## acsA (Putative long chain fatty acid-CoA ligase VraA) in Staphylococcus aureus

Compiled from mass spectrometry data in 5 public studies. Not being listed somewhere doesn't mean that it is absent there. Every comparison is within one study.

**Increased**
* Staphylococcus aureus USA300 JE2 transposon mutants grown overnight in Todd Hewitt broth; Stk1 (pknB) disruption vs control sdrE disruption: 1.7x (n=4)
* cells of Staphylococcus aureus USA300 LAC grown in TSB; 6 h vs 3 h of growth: 46x (n=4)
* cells of Staphylococcus aureus USA300 LAC grown in TSB; 16 h vs 3 h of growth: 120x (n=4)
* Staphylococcus aureus JE2 (MRSA) cultures grown on agar; growth on bovine serum vs growth on BHI: 44x (n=5)
* Staphylococcus aureus JE2 (MRSA) cultures grown on agar; growth in milk vs growth on BHI: 73x (n=5)
* Staphylococcus aureus JE2 (MRSA) cultures grown on agar; growth in milk vs growth on bovine serum: 1.8x (n=5)

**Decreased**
* Staphylococcus aureus USA300 LAC wild-type cells grown in TSB; 500 µM 2,2-dipyridyl (6 h) vs untreated: 7.5x (n=3)
* Staphylococcus aureus USA300 Lac (JE2) cells; 6 µM L15 (5 h) vs DMSO: 2.1x (n=4)